**Metabolites in the frontal cortex of saline-injected mice**

Frontal cortex was taken from mice that had received saline injections twice weekly for six weeks, as vehicle controls in a study of brain glucose hypometabolism and C9orf72-linked ALS/FTD. The mice were perfused with cold PBS before the brain was removed. Polar metabolites were extracted in cold methanol and measured by HILIC liquid chromatography–mass spectrometry.

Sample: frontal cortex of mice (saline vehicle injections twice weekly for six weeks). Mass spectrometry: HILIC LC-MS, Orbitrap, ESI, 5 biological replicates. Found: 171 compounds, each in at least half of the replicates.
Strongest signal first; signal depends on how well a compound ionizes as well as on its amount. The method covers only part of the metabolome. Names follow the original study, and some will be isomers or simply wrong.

- Creatine
- Glutamic acid
- N-Acetylaspartic acid
- Acetylcarnitine
- Glutamine
- Carnitine
- Adenosine
- Phosphorylcholine
- Glycerophosphocholine
- Lactic acid
- AMP
- Aspartic acid
- Betaine
- Taurine
- Carnosine
- Nicotinamide
- myo-Inositol
- Glutathione
- Hypoxanthine
- N-Acetylaspartylglutamic acid
- Malic acid
- Adenine
- Arginine
- Histidine
- Proline
- Phosphoethanolamine
- Creatinine
- Choline
- Glutathione disulfide
- Glycerol 3-phosphate
- Pantothenic acid
- 4-Guanidinobutanoic acid
- Leucine
- Phenylalanine
- Inosine
- Uridine
- Alanine
- CAR 3:0
- CAR 4:0
- Serine
- Succinic acid
- 4-Trimethylammoniobutanoic acid
- Lysine
- Citric acid
- Valine
- Asparagine
- Citrulline
- GMP
- Acetylcholine
- 3-Hydroxy-3-methylglutaric acid
- IMP
- Methionine
- Homoserine
- 3-Methylhistidine
- Cystathionine
- Threonine
- N6,N6,N6-Trimethyllysine
- Pyroglutamic acid
- Isoleucine
- Fumaric acid
- Xanthine
- Tyrosine
- CDP-choline
- D-2-Hydroxyglutaric acid
- Ribulose 5-phosphate
- Palmitic acid
- Glycine
- UMP
- Tryptophan
- ADMA
- cis-Aconitic acid
- Pipecolic acid
- CAR 5:0
- S-Adenosylmethionine
- Cytidine
- Gluconic acid
- Glucose 6-phosphate
- CMP
- S-Adenosylhomocysteine
- 2-Hydroxyvaleric acid
- Guanosine
- Ribose 5-phosphate
- Uracil
- Sedoheptulose 7-phosphate
- UDP-N-acetylglucosamine
- Uric acid
- NAD+
- Galactonic acid
- N-Acetylglutamic acid
- UDP-glucose
- CDP-ethanolamine
- Aminoadipic acid
- Fructose 6-phosphate
- Phosphocreatine
- Glyceric acid
- Caprylic acid
- N-Acetylmethionine
- Urocanic acid
- N6-Acetyllysine
- Anserine
- Thiamine monophosphate
- Argininosuccinic acid
- ADP
- 2-Oxoglutaric acid
- Thiamine
- Glyceraldehyde 3-phosphate
- Guanine
- Nicotinamide riboside
- 4-Hydroxyproline
- Imidazoleacetic acid
- Deoxyuridine
- Pyruvic acid
- Orotic acid
- Ureidopropionic acid
- N-Acetylalanine
- Allantoin
- N-Acetylglutamine
- Thymidine
- Glucose
- N-Acetylglucosamine 1-phosphate
- NADH
- N-Acetylornithine
- Cytosine
- GDP
- CAR 6:0
- CAR 16:0
- 2-Hydroxycaproic acid
- NMN
- N-Acetylasparagine
- 3-Phosphoglyceric acid
- cAMP
- AICAR
- Nicotinic acid
- 6-Phosphogluconic acid
- FAD
- Carbamoylaspartic acid
- Hypotaurine
- Fructose
- Deoxyadenosine
- Fructose 1,6-bisphosphate
- Indoxyl sulfate
- dAMP
- Guanidoacetic acid
- Riboflavin
- Thymine
- ADP-glucose
- Deoxycytidine
- dCMP
- Erythrose 4-phosphate
- Ribose
- Acetyl-CoA
- Phosphoenolpyruvic acid
- Kynurenine
- ATP
- 4-Acetamidobutanoic acid
- FMN
- 4-Pyridoxic acid
- N-Acetylglucosamine
- 1-Methyladenosine
- Phosphoserine
- Deoxyinosine
- NADP+
- Hippuric acid
- Deoxyribose 5-phosphate
- UDP
- N-Acetyltryptophan
- Sedoheptulose 1,7-bisphosphate
- Purine
- N-Acetylcysteine
- 3-Indolepropionic acid
- Ribulose

Creatine, glutamate and N-acetylaspartate lead the list, as expected for brain, followed by acetylcarnitine and glutamine. N-acetylaspartate and N-acetylaspartylglutamate are made chiefly by neurons. Adenosine and AMP rank far above ATP and phosphocreatine, a pattern typical of energy-nucleotide breakdown between death and freezing, so the energy charge here should not be read as that of living tissue.